## Macaca mulatta Neuronal pentraxin receptor (NPTXR)

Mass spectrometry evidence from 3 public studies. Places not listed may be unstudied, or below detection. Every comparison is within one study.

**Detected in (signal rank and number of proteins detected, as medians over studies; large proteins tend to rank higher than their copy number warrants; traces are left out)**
cerebrospinal fluid; no. 110 of 750 (1 study)
hippocampus; no. 1100 of 5800 (1 study)
superior temporal gyrus; no. 1400 of 6000 (1 study)
frontal pole; no. 1800 of 6000 (1 study)
supramarginal gyrus; no. 2000 of 6200 (1 study)
hypothalamus; no. 3300 of 6100 (1 study)

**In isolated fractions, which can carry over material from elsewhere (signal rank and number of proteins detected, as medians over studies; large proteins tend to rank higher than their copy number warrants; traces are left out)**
prefrontal cortex, heat-stable fraction; no. 360 of 1200 (1 study)